## Trypanosoma cruzi Tc00.1047053511239.110 Thioredoxin domain-containing protein

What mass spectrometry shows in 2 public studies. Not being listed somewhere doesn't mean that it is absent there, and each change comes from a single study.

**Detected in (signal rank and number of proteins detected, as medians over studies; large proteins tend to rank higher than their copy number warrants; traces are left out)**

epimastigotes; rank 140 of 7500 (1 study)
amastigotes; rank 150 of 4700 (1 study)
trypomastigotes; rank 180 of 3400 (1 study)
cultured cells; rank 570 of 1900 (1 study)
cultured cells; rank 620 of 1900 (1 study)